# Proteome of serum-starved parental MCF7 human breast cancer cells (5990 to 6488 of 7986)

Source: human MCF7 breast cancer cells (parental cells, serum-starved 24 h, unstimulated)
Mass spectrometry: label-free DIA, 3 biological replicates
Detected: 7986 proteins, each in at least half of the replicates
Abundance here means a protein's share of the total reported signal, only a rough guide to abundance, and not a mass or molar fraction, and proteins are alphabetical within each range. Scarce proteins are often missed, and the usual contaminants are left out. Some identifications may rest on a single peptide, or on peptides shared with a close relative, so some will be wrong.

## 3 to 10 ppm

| Gene | Name |
| --- | --- |
| ABCA3 | Phospholipid-transporting ATPase ABCA3 |
| ABCC3 | ATP-binding cassette sub-family C member 3 |
| ABCC4 | ATP-binding cassette sub-family C member 4 |
| ACAD10 | Acyl-CoA dehydrogenase family member 10 |
| ADA | Adenosine deaminase |
| ADCK5 | Uncharacterized aarF domain-containing protein kinase 5 |
| ADGRG6 | Adhesion G-protein coupled receptor G6 |
| AGPAT1 | 1-acyl-sn-glycerol-3-phosphate acyltransferase alpha |
| AGRN | Agrin |
| AJUBA | LIM domain-containing protein ajuba |
| ALG10 | Dol-P-Glc:Glc(2)Man(9)GlcNAc(2)-PP-Dol alpha-1,2-glucosyltransferase |
| ALS2 | Alsin |
| ANAPC15 | Anaphase-promoting complex subunit 15 |
| ANGEL2 | Protein angel homolog 2 |
| ANKRD30B | Ankyrin repeat domain-containing protein 30B |
| ANKRD34A | Ankyrin repeat domain-containing protein 34A |
| ANXA1 | Annexin A1 |
| ANXA9 | Annexin A9 |
| AP3M2 | AP-3 complex subunit mu-2 |
| AP4M1 | AP-4 complex subunit mu-1 |
| AP5B1 | AP-5 complex subunit beta-1 |
| APOBEC3B | DNA dC->dU-editing enzyme APOBEC-3B |
| ARFGEF3 | Brefeldin A-inhibited guanine nucleotide-exchange protein 3 |
| ARHGAP27 | Rho GTPase-activating protein 27 |
| ARHGAP31 | Rho GTPase-activating protein 31 |
| ARHGAP32 | Rho GTPase-activating protein 32 |
| ARHGEF18 | Rho guanine nucleotide exchange factor 18 |
| ARHGEF26 | Rho guanine nucleotide exchange factor 26 |
| ARID4B | AT-rich interactive domain-containing protein 4B |
| ARL5B | ADP-ribosylation factor-like protein 5B |
| ARL6IP6 | ADP-ribosylation factor-like protein 6-interacting protein 6 |
| ARSB | Arylsulfatase B |
| ASAP1 | Arf-GAP with SH3 domain, ANK repeat and PH domain-containing protein 1 |
| ASNSD1 | Asparagine synthetase domain-containing protein 1 |
| ATG101 | Autophagy-related protein 101 |
| ATP7A | Copper-transporting ATPase 1 |
| ATP7B | Copper-transporting ATPase 2 |
| ATP8B1 | Phospholipid-transporting ATPase IC |
| ATRAID | All-trans retinoic acid-induced differentiation factor |
| ATXN1L | Ataxin-1-like |
| BARD1 | BRCA1-associated RING domain protein 1 |
| BCL11B | B-cell lymphoma/leukemia 11B |
| BCL2L11 | Bcl-2-like protein 11 |
| BET1 | BET1 homolog |
| BET1L | BET1-like protein |
| BLM | RecQ-like DNA helicase BLM |
| BMAL1 | Basic helix-loop-helix ARNT-like protein 1 |
| BMI1 | Polycomb complex protein BMI-1 |
| BMP2K | BMP-2-inducible protein kinase |
| BPGM | Bisphosphoglycerate mutase |
| BRAF | Serine/threonine-protein kinase B-raf |
| BRF1 | Transcription factor IIIB 90 kDa subunit |
| BRPF3 | Bromodomain and PHD finger-containing protein 3 |
| BSCL2 | Seipin |
| BTBD6 | BTB/POZ domain-containing protein 6 |
| BUB1 | Mitotic checkpoint serine/threonine-protein kinase BUB1 |
| C14orf119 | Uncharacterized protein C14orf119 |
| C15orf39 | Uncharacterized protein C15orf39 |
| C1orf174 | UPF0688 protein C1orf174 |
| C7orf25 | UPF0415 protein C7orf25 |
| C9orf40 | Uncharacterized protein C9orf40 |
| CALD1 | Caldesmon |
| CAMK2B | Calcium/calmodulin-dependent protein kinase type II subunit beta |
| CAMKK2 | Calcium/calmodulin-dependent protein kinase kinase 2 |
| CAMKMT | Calmodulin-lysine N-methyltransferase |
| CCDC50 | Coiled-coil domain-containing protein 50 |
| CCNC | Cyclin-C |
| CCNDBP1 | Cyclin-D1-binding protein 1 |
| CD82 | CD82 antigen |
| CDC37L1 | Hsp90 co-chaperone Cdc37-like 1 |
| CDCA7L | Cell division cycle-associated 7-like protein |
| CDK16 | Cyclin-dependent kinase 16 |
| CDKN1A | Cyclin-dependent kinase inhibitor 1 |
| CDKN1B | Cyclin-dependent kinase inhibitor 1B |
| CDS1 | Phosphatidate cytidylyltransferase 1 |
| CENPK | Centromere protein K |
| CENPQ | Centromere protein Q |
| CENPU | Centromere protein U |
| CEP15 | Centrosomal protein 15 |
| CEP170 | Centrosomal protein of 170 kDa |
| CEP78 | Centrosomal protein of 78 kDa |
| CERCAM | Inactive glycosyltransferase 25 family member 3 |
| CERS5 | Ceramide synthase 5 |
| CHCHD7 | Coiled-coil-helix-coiled-coil-helix domain-containing protein 7 |
| CHM | Rab proteins geranylgeranyltransferase component A 1 |
| CHML | Rab proteins geranylgeranyltransferase component A 2 |
| CHMP4C | Charged multivesicular body protein 4c |
| CINP | Cyclin-dependent kinase 2-interacting protein |
| CLK2 | Dual specificity protein kinase CLK2 |
| CMTM6 | CKLF-like MARVEL transmembrane domain-containing protein 6 |
| CNOT6L | CCR4-NOT transcription complex subunit 6-like |
| CNOT8 | CCR4-NOT transcription complex subunit 8 |
| COA1 | Cytochrome c oxidase assembly factor 1 homolog |
| COA4 | Cytochrome c oxidase assembly factor 4 homolog, mitochondrial |
| COA5 | Cytochrome c oxidase assembly factor 5 |
| COBL | Protein cordon-bleu |
| COBLL1 | Cordon-bleu protein-like 1 |
| COL18A1 | Collagen alpha-1(XVIII) chain |
| COL1A1 | Collagen alpha-1(I) chain |
| CREB3L4 | Cyclic AMP-responsive element-binding protein 3-like protein 4 |
| CTNND2 | Catenin delta-2 |
| CTSZ | Cathepsin Z |
| CTTNBP2NL | CTTNBP2 N-terminal-like protein |
| CUEDC1 | CUE domain-containing protein 1 |
| CXADR | Coxsackievirus and adenovirus receptor |
| CYFIP2 | Cytoplasmic FMR1-interacting protein 2 |
| DCDC2 | Doublecortin domain-containing protein 2 |
| DDX43 | Probable ATP-dependent RNA helicase DDX43 |
| DHX34 | Probable ATP-dependent RNA helicase DHX34 |
| DLG5 | Disks large homolog 5 |
| DMXL2 | DmX-like protein 2 |
| DNAH8 | Dynein axonemal heavy chain 8 |
| DNAJB14 | DnaJ homolog subfamily B member 14 |
| DNAJC18 | DnaJ homolog subfamily C member 18 |
| DNAJC30 | DnaJ homolog subfamily C member 30, mitochondrial |
| DNM3 | Dynamin-3 |
| DOCK1 | Dedicator of cytokinesis protein 1 |
| DOCK5 | Dedicator of cytokinesis protein 5 |
| DOK1 | Docking protein 1 |
| DPH7 | Diphthine methyltransferase |
| DYNC2H1 | Cytoplasmic dynein 2 heavy chain 1 |
| DYNLT3 | Dynein light chain Tctex-type 3 |
| DYRK1A | Dual specificity tyrosine-phosphorylation-regulated kinase 1A |
| EAF1 | ELL-associated factor 1 |
| EEIG1 | Early estrogen-induced gene 1 protein |
| EFNB1 | Ephrin-B1 |
| ELL3 | RNA polymerase II elongation factor ELL3 |
| ENDOV | Endonuclease V |
| EPB41L4B | Band 4.1-like protein 4B |
| EPG5 | Ectopic P granules protein 5 homolog |
| ERCC5 | DNA excision repair protein ERCC-5 |
| EVL | Ena/VASP-like protein |
| FAM219B | Protein FAM219B |
| FAM89B | Leucine repeat adapter protein 25 |
| FBRS | Probable fibrosin-1 |
| FBXL12 | F-box/LRR-repeat protein 12 |
| FBXL8 | F-box/LRR-repeat protein 8 |
| FBXO30 | F-box only protein 30 |
| FBXO38 | F-box only protein 38 |
| FBXW9 | F-box/WD repeat-containing protein 9 |
| FCHSD1 | F-BAR and double SH3 domains protein 1 |
| FERMT1 | Fermitin family homolog 1 |
| FGFR4 | Fibroblast growth factor receptor 4 |
| FGL2 | Fibroleukin |
| FIGNL1 | Fidgetin-like protein 1 |
| FNDC3A | Fibronectin type-III domain-containing protein 3A |
| FOXJ3 | Forkhead box protein J3 |
| FOXO3 | Forkhead box protein O3 |
| FOXP4 | Forkhead box protein P4 |
| FOXRED2 | FAD-dependent oxidoreductase domain-containing protein 2 |
| GALNT12 | Polypeptide N-acetylgalactosaminyltransferase 12 |
| GATAD1 | GATA zinc finger domain-containing protein 1 |
| GGT7 | Glutathione hydrolase 7 |
| GLRX2 | Glutaredoxin-2, mitochondrial |
| GMEB1 | Glucocorticoid modulatory element-binding protein 1 |
| GMIP | GEM-interacting protein |
| GNA12 | Guanine nucleotide-binding protein subunit alpha-12 |
| GNPAT | Dihydroxyacetone phosphate acyltransferase |
| GNPTAB | N-acetylglucosamine-1-phosphotransferase subunits alpha/beta |
| GPATCH2 | G patch domain-containing protein 2 |
| GPC1 | Glypican-1 |
| GPC4 | Glypican-4 |
| GPRIN1 | G protein-regulated inducer of neurite outgrowth 1 |
| GPX8 | Probable glutathione peroxidase 8 |
| GTF2A1 | Transcription initiation factor IIA subunit 1 |
| HAUS8 | HAUS augmin-like complex subunit 8 |
| HCFC2 | Host cell factor 2 |
| HEATR5A | HEAT repeat-containing protein 5A |
| HEXD | Hexosaminidase D |
| HIRIP3 | HIRA-interacting protein 3 |
| HMGN5 | High mobility group nucleosome-binding domain-containing protein 5 |
| HS6ST1 | Heparan-sulfate 6-O-sulfotransferase 1 |
| HS6ST2 | Heparan-sulfate 6-O-sulfotransferase 2 |
| HSD3B7 | 3 beta-hydroxysteroid dehydrogenase type 7 |
| IBTK | Inhibitor of Bruton tyrosine kinase |
| IFI35 | Interferon-induced 35 kDa protein |
| IFIT1 | Antiviral innate immune response effector IFIT1 |
| IFT56 | Intraflagellar transport protein 56 |
| IGF1R | Insulin-like growth factor 1 receptor |
| IGFBP2 | Insulin-like growth factor-binding protein 2 |
| ING3 | Inhibitor of growth protein 3 |
| INPP5B | Type II inositol 1,4,5-trisphosphate 5-phosphatase |
| INPP5K | Inositol polyphosphate 5-phosphatase K |
| INSR | Insulin receptor |
| IRX2 | Iroquois-class homeodomain protein IRX-2 |
| ITFG1 | T-cell immunomodulatory protein |
| ITPRID2 | Protein ITPRID2 |
| JADE2 | E3 ubiquitin-protein ligase Jade-2 |
| JMJD1C | Probable JmjC domain-containing histone demethylation protein 2C |
| KANSL3 | KAT8 regulatory NSL complex subunit 3 |
| KATNAL1 | Katanin p60 ATPase-containing subunit A-like 1 |
| KBTBD2 | Kelch repeat and BTB domain-containing protein 2 |
| KCNAB1 | Voltage-gated potassium channel subunit beta-1 |
| KCNAB2 | Voltage-gated potassium channel subunit beta-2 |
| KCTD18 | BTB/POZ domain-containing protein KCTD18 |
| KDELR1 | ER lumen protein-retaining receptor 1 |
| KDELR3 | ER lumen protein-retaining receptor 3 |
| KDF1 | Keratinocyte differentiation factor 1 |
| KDM5A | Lysine-specific demethylase 5A |
| KHDC1L | KHDC1-like protein |
| KHDC4 | KH homology domain-containing protein 4 |
| KIAA0930 | Uncharacterized protein KIAA0930 |
| KIAA1143 | Uncharacterized protein KIAA1143 |
| KIF13B | Kinesin-like protein KIF13B |
| KIF3B | Kinesin-like protein KIF3B |
| KIFAP3 | Kinesin-associated protein 3 |
| KLF16 | Krueppel-like factor 16 |
| KLHL11 | Kelch-like protein 11 |
| KLHL42 | Kelch-like protein 42 |
| KMT2B | Histone-lysine N-methyltransferase 2B |
| KMT2C | Histone-lysine N-methyltransferase 2C |
| KMT2D | Histone-lysine N-methyltransferase 2D |
| KPNA5 | Importin subunit alpha-6 |
| KPTN | KICSTOR complex protein kaptin |
| L3HYPDH | Trans-3-hydroxy-L-proline dehydratase |
| L3MBTL2 | Lethal(3)malignant brain tumor-like protein 2 |
| LAMB2 | Laminin subunit beta-2 |
| LCMT2 | tRNA wybutosine-synthesizing protein 4 |
| LCOR | Ligand-dependent corepressor |
| LDB1 | LIM domain-binding protein 1 |
| LENG8 | Leukocyte receptor cluster member 8 |
| LETMD1 | LETM1 domain-containing protein 1 |
| LIG4 | DNA ligase 4 |
| LMBRD2 | G-protein coupled receptor-associated protein LMBRD2 |
| LPCAT4 | Lysophospholipid acyltransferase LPCAT4 |
| LRP10 | Low-density lipoprotein receptor-related protein 10 |
| LRP8 | Low-density lipoprotein receptor-related protein 8 |
| LRRC8E | Volume-regulated anion channel subunit LRRC8E |
| LRRFIP2 | Leucine-rich repeat flightless-interacting protein 2 |
| MANBA | Beta-mannosidase |
| MAP3K11 | Mitogen-activated protein kinase kinase kinase 11 |
| MAP9 | Microtubule-associated protein 9 |
| MARF1 | Meiosis regulator and mRNA stability factor 1 |
| MATK | Megakaryocyte-associated tyrosine-protein kinase |
| MBIP | MAP3K12-binding inhibitory protein 1 |
| MBTD1 | MBT domain-containing protein 1 |
| MED11 | Mediator of RNA polymerase II transcription subunit 11 |
| MELK | Maternal embryonic leucine zipper kinase |
| MEX3A | RNA-binding protein MEX3A |
| MGAT5 | Alpha-1,6-mannosylglycoprotein 6-beta-N-acetylglucosaminyltransferase A |
| MICALL1 | MICAL-like protein 1 |
| MIF4GD | MIF4G domain-containing protein |
| MIS18BP1 | Mis18-binding protein 1 |
| MMAA | Methylmalonic aciduria type A protein, mitochondrial |
| MND1 | Meiotic nuclear division protein 1 homolog |
| MOB1B | MOB kinase activator 1B |
| MON1B | Vacuolar fusion protein MON1 homolog B |
| MORC4 | MORC family CW-type zinc finger protein 4 |
| MSH3 | DNA mismatch repair protein Msh3 |
| MSL2 | E3 ubiquitin-protein ligase MSL2 |
| MSL3 | MSL complex subunit 3 |
| MSRA | Mitochondrial peptide methionine sulfoxide reductase |
| MTARC1 | Mitochondrial amidoxime-reducing component 1 |
| MTMR3 | Phosphatidylinositol-3,5-bisphosphate 3-phosphatase MTMR3 |
| MTMR4 | Phosphatidylinositol-3,5-bisphosphate 3-phosphatase MTMR4 |
| MTNAP1 | Mitochondrial nucleoid-associated protein 1 |
| MTO1 | 5-taurinomethyluridine-[tRNA] synthase subunit MTO1, mitochondrial |
| MTRES1 | Mitochondrial transcription rescue factor 1 |
| MTRR | Methionine synthase reductase |
| MTSS2 | Protein MTSS 2 |
| MUL1 | Mitochondrial ubiquitin ligase activator of NFKB 1 |
| MYC | Myc proto-oncogene protein |
| MYCBP2 | E3 ubiquitin-protein ligase MYCBP2 |
| MYO5A | Unconventional myosin-Va |
| MZT2A | Mitotic-spindle organizing protein 2A |
| N4BP1 | NEDD4-binding protein 1 |
| NAPB | Beta-soluble NSF attachment protein |
| NDFIP2 | NEDD4 family-interacting protein 2 |
| NDUFAF6 | NADH dehydrogenase (ubiquinone) complex I, assembly factor 6 |
| NEU3 | Sialidase-3 |
| NKIRAS1 | NF-kappa-B inhibitor-interacting Ras-like protein 1 |
| NME6 | Nucleoside diphosphate kinase 6 |
| NOMO1 | BOS complex subunit NOMO1 |
| NSMAF | Protein FAN |
| OAS1 | 2'-5'-oligoadenylate synthase 1 |
| OGFOD3 | 2-oxoglutarate and iron-dependent oxygenase domain-containing protein 3 |
| OIP5 | Protein Mis18-beta |
| ORMDL3 | ORM1-like protein 3 |
| OSGEPL1 | tRNA N6-adenosine threonylcarbamoyltransferase, mitochondrial |
| OTUD5 | OTU domain-containing protein 5 |
| P2RX4 | P2X purinoceptor 4 |
| P3H3 | Prolyl 3-hydroxylase 3 |
| PACSIN1 | Protein kinase C and casein kinase substrate in neurons protein 1 |
| PAGR1 | PAXIP1-associated glutamate-rich protein 1 |
| PANK1 | Pantothenate kinase 1 |
| PARP16 | Protein mono-ADP-ribosyltransferase PARP16 |
| PARP2 | Poly [ADP-ribose] polymerase 2 |
| PCGF1 | Polycomb group RING finger protein 1 |
| PCP4 | Calmodulin regulator protein PCP4 |
| PDLIM2 | PDZ and LIM domain protein 2 |
| PDP1 | [Pyruvate dehydrogenase [acetyl-transferring]]-phosphatase 1, mitochondrial |
| PDSS1 | All trans-polyprenyl-diphosphate synthase PDSS1 |
| PECR | Peroxisomal trans-2-enoyl-CoA reductase |
| PET117 | Protein PET117 homolog, mitochondrial |
| PEX1 | Peroxisomal ATPase PEX1 |
| PEX13 | Peroxisomal membrane protein PEX13 |
| PGPEP1 | Pyroglutamyl-peptidase 1 |
| PHF1 | PHD finger protein 1 |
| PHF12 | PHD finger protein 12 |
| PHLDB1 | Pleckstrin homology-like domain family B member 1 |
| PIAS2 | E3 SUMO-protein ligase PIAS2 |
| PIAS3 | E3 SUMO-protein ligase PIAS3 |
| PIAS4 | E3 SUMO-protein ligase PIAS4 |
| PIGBOS1 | Protein PIGBOS1 |
| PIGG | GPI ethanolamine phosphate transferase 2, catalytic subunit |
| PIGQ | Phosphatidylinositol N-acetylglucosaminyltransferase subunit Q |
| PKP1 | Plakophilin-1 |
| PLA2G12A | Group XIIA secretory phospholipase A2 |
| PLEKHA1 | Pleckstrin homology domain-containing family A member 1 |
| PLEKHA5 | Pleckstrin homology domain-containing family A member 5 |
| PLEKHH3 | Pleckstrin homology domain-containing family H member 3 |
| PLPP6 | Polyisoprenoid diphosphate/phosphate phosphohydrolase PLPP6 |
| PLXDC2 | Plexin domain-containing protein 2 |
| PLXNA1 | Plexin-A1 |
| PMM1 | Phosphomannomutase 1 |
| PMS1 | PMS1 protein homolog 1 |
| PNPLA2 | Patatin-like phospholipase domain-containing protein 2 |
| PNPLA8 | Calcium-independent phospholipase A2-gamma |
| POGLUT2 | Protein O-glucosyltransferase 2 |
| POMGNT1 | Protein O-linked-mannose beta-1,2-N-acetylglucosaminyltransferase 1 |
| POMK | Protein O-mannose kinase |
| PPFIBP1 | Liprin-beta-1 |
| PPM1L | Protein phosphatase 1L |
| PPP1R12C | Protein phosphatase 1 regulatory subunit 12C |
| PRDM15 | PR domain zinc finger protein 15 |
| PRELID3B | PRELI domain containing protein 3B |
| PRKAR2B | cAMP-dependent protein kinase type II-beta regulatory subunit |
| PRKD1 | Serine/threonine-protein kinase D1 |
| PRNP | Major prion protein |
| PRR14 | Proline-rich protein 14 |
| PSG3 | Pregnancy-specific beta-1-glycoprotein 3 |
| PSMC3IP | Homologous-pairing protein 2 homolog |
| PTCD2 | Pentatricopeptide repeat-containing protein 2, mitochondrial |
| PTPRS | Receptor-type tyrosine-protein phosphatase S |
| QSOX1 | Sulfhydryl oxidase 1 |
| RAD54B | DNA repair and recombination protein RAD54B |
| RAI2 | Retinoic acid-induced protein 2 |
| RAPGEFL1 | Rap guanine nucleotide exchange factor-like 1 |
| RARA | Retinoic acid receptor alpha |
| RASA2 | Ras GTPase-activating protein 2 |
| RBBP8 | DNA endonuclease RBBP8 |
| RBM23 | Probable RNA-binding protein 23 |
| RBM6 | RNA-binding protein 6 |
| RERE | Arginine-glutamic acid dipeptide repeats protein |
| RFXAP | Regulatory factor X-associated protein |
| RGS19 | Regulator of G-protein signaling 19 |
| RHBDF2 | Inactive rhomboid protein 2 |
| RLF | Zinc finger protein Rlf |
| RNF123 | E3 ubiquitin-protein ligase RNF123 |
| RNF34 | E3 ubiquitin-protein ligase RNF34 |
| RNF41 | E3 ubiquitin-protein ligase NRDP1 |
| RNF5 | E3 ubiquitin-protein ligase RNF5 |
| ROGDI | Protein rogdi homolog |
| RPF1 | Ribosome production factor 1 |
| RSAD1 | Radical S-adenosyl methionine domain-containing protein 1, mitochondrial |
| RTL8B | Retrotransposon Gag-like protein 8B |
| RTTN | Rotatin |
| RXRB | Retinoic acid receptor RXR-beta |
| SCAI | Protein SCAI |
| SCD5 | Stearoyl-CoA desaturase 5 |
| SCNM1 | Sodium channel modifier 1 |
| SCOC | Short coiled-coil protein |
| SEC11C | Signal peptidase complex catalytic subunit SEC11C |
| SEPTIN3 | Neuronal-specific septin-3 |
| SERF2 | Small EDRK-rich factor 2 |
| SETDB2 | Histone-lysine N-methyltransferase SETDB2 |
| SETX | Probable helicase senataxin |
| SGSH | N-sulphoglucosamine sulphohydrolase |
| SH2D4A | SH2 domain-containing protein 4A |
| SH3BP4 | SH3 domain-binding protein 4 |
| SH3BP5L | SH3 domain-binding protein 5-like |
| SHCBP1 | SHC SH2 domain-binding protein 1 |
| SHKBP1 | SH3KBP1-binding protein 1 |
| SIAH2 | E3 ubiquitin-protein ligase SIAH2 |
| SIPA1L1 | Signal-induced proliferation-associated 1-like protein 1 |
| SIX4 | Homeobox protein SIX4 |
| SKP2 | S-phase kinase-associated protein 2 |
| SLC16A3 | Monocarboxylate transporter 4 |
| SLC20A2 | Sodium-dependent phosphate transporter 2 |
| SLC35A3 | UDP-N-acetylglucosamine transporter |
| SLC38A10 | Solute carrier family 38 member 10 |
| SLC39A1 | Zinc transporter ZIP1 |
| SLC39A6 | Zinc transporter ZIP6 |
| SLC5A3 | Sodium/myo-inositol cotransporter |
| SLC7A6OS | Probable RNA polymerase II nuclear localization protein SLC7A6OS |
| SLC9A8 | Sodium/hydrogen exchanger 8 |
| SMARCAL1 | SWI/SNF-related matrix-associated actin-dependent regulator of chromatin subfamily A-like protein 1 |
| SMIM20 | Small integral membrane protein 20 |
| SMYD2 | N-lysine methyltransferase SMYD2 |
| SNAP47 | Synaptosomal-associated protein 47 |
| SNUPN | Snurportin-1 |
| SOAT1 | Sterol O-acyltransferase 1 |
| SOX13 | Transcription factor SOX-13 |
| SP3 | Transcription factor Sp3 |
| SPAG1 | Sperm-associated antigen 1 |
| SPANXB1/SPANXA1 | Sperm protein associated with the nucleus on the X chromosome B1 |
| SPATA33 | Spermatogenesis-associated protein 33 |
| SPDL1 | Protein Spindly |
| SPG11 | Spatacsin |
| SPIRE1 | Protein spire homolog 1 |
| SPTY2D1 | Protein SPT2 homolog |
| STAB1 | Stabilin-1 |
| STARD5 | StAR-related lipid transfer protein 5 |
| STK32C | Serine/threonine-protein kinase 32C |
| STK38L | Serine/threonine-protein kinase 38-like |
| STXBP5 | Syntaxin-binding protein 5 |
| STYX | Serine/threonine/tyrosine-interacting protein |
| SUPT20H | Transcription factor SPT20 homolog |
| SUV39H2 | Histone-lysine N-methyltransferase SUV39H2 |
| SVIL | Supervillin |
| SYNPO2 | Synaptopodin-2 |
| SZRD1 | SUZ RNA-binding domain-containing |
| TANK | TRAF family member-associated NF-kappa-B activator |
| TAP2 | Antigen peptide transporter 2 |
| TAPBPL | Tapasin-related protein |
| TASP1 | Threonine aspartase 1 |
| TBC1D1 | TBC1 domain family member 1 |
| TBC1D2 | TBC1 domain family member 2A |
| TBC1D22B | TBC1 domain family member 22B |
| TBC1D25 | TBC1 domain family member 25 |
| TBC1D30 | TBC1 domain family member 30 |
| TBC1D7 | TBC1 domain family member 7 |
| TCEA2 | Transcription elongation factor A protein 2 |
| TCEAL3 | Transcription elongation factor A protein-like 3 |
| TCP11L1 | T-complex protein 11-like protein 1 |
| TDP2 | Tyrosyl-DNA phosphodiesterase 2 |
| TEAD3 | Transcriptional enhancer factor TEF-5 |
| TEFM | Transcription elongation factor, mitochondrial |
| TENM3 | Teneurin-3 |
| TFAP2A | Transcription factor AP-2-alpha |
| TFPT | TCF3 fusion partner |
| THSD4 | Thrombospondin type-1 domain-containing protein 4 |
| TIAM1 | Rho guanine nucleotide exchange factor TIAM1 |
| TINF2 | TERF1-interacting nuclear factor 2 |
| TJAP1 | Tight junction-associated protein 1 |
| TLE5 | TLE family member 5 |
| TLN2 | Talin-2 |
| TMEM184C | Transmembrane protein 184C |
| TMEM186 | Transmembrane protein 186 |
| TMEM238 | Transmembrane protein 238 |
| TMEM50A | Transmembrane protein 50A |
| TMEM63B | Mechanosensitive cation channel TMEM63B |
| TNFAIP2 | Tumor necrosis factor alpha-induced protein 2 |
| TNFRSF10B | Tumor necrosis factor receptor superfamily member 10B |
| TRAPPC12 | Trafficking protein particle complex subunit 12 |
| TRAPPC13 | Trafficking protein particle complex subunit 13 |
| TRIOBP | TRIO and F-actin-binding protein |
| TRIT1 | tRNA dimethylallyltransferase |
| TRNAU1AP | tRNA selenocysteine 1-associated protein 1 |
| TRPC4AP | Short transient receptor potential channel 4-associated protein |
| TSC22D2 | TSC22 domain family protein 2 |
| TSPAN14 | Tetraspanin-14 |
| TTC13 | Tetratricopeptide repeat protein 13 |
| TTC17 | Tetratricopeptide repeat protein 17 |
| TTC21B | Tetratricopeptide repeat protein 21B |
| TTC38 | Tetratricopeptide repeat protein 38 |
| TTC7A | Tetratricopeptide repeat protein 7A |
| TTF1 | Transcription termination factor 1 |
| TUBB8 | Tubulin beta-8 chain |
| TUBD1 | Tubulin delta chain |
| TUBGCP6 | Gamma-tubulin complex component 6 |
| TULP3 | Tubby-related protein 3 |
| TXNDC16 | Thioredoxin domain-containing protein 16 |
| TXNRD3 | Thioredoxin reductase 3 |
| TYW3 | tRNA wybutosine-synthesizing protein 3 homolog |
| UBE2F | NEDD8-conjugating enzyme UBE2F |
| UBE2J1 | Ubiquitin-conjugating enzyme E2 J1 |
| UBTD2 | Ubiquitin domain-containing protein 2 |
| UGCG | Ceramide glucosyltransferase |
| UMAD1 | UBAP1-MVB12-associated (UMA)-domain containing protein 1 |
| UQCC5 | Ubiquinol-cytochrome c reductase complex assembly factor 5 |
| USP38 | Ubiquitin carboxyl-terminal hydrolase 38 |
| USP43 | Ubiquitin carboxyl-terminal hydrolase 43 |
| VEZT | Vezatin |
| VGLL4 | Transcription cofactor vestigial-like protein 4 |
| WASF1 | Actin-binding protein WASF1 |
| XBP1 | X-box-binding protein 1 |
| ZBED6 | Zinc finger BED domain-containing protein 6 |
| ZBTB11 | Zinc finger and BTB domain-containing protein 11 |
| ZBTB21 | Zinc finger and BTB domain-containing protein 21 |
| ZBTB41 | Zinc finger and BTB domain-containing protein 41 |
| ZC2HC1A | Zinc finger C2HC domain-containing protein 1A |
| ZCCHC10 | Zinc finger CCHC domain-containing protein 10 |
| ZCCHC3 | Zinc finger CCHC domain-containing protein 3 |
| ZMIZ2 | Zinc finger MIZ domain-containing protein 2 |
| ZNF195 | Zinc finger protein 195 |
| ZNF22 | Zinc finger protein 22 |
| ZNF267 | Zinc finger protein 267 |
| ZNF280D | Zinc finger protein 280D |
| ZNF281 | Zinc finger protein 281 |
| ZNF496 | Zinc finger protein 496 |
| ZNF595 | Zinc finger protein 595 |
| ZNF609 | Zinc finger protein 609 |
| ZNF618 | Zinc finger protein 618 |
| ZNF629 | Zinc finger protein 629 |
| ZNF672 | Zinc finger protein 672 |
| ZNF689 | Zinc finger protein 689 |
| ZNF768 | Zinc finger protein 768 |
| ZYG11B | Protein zyg-11 homolog B |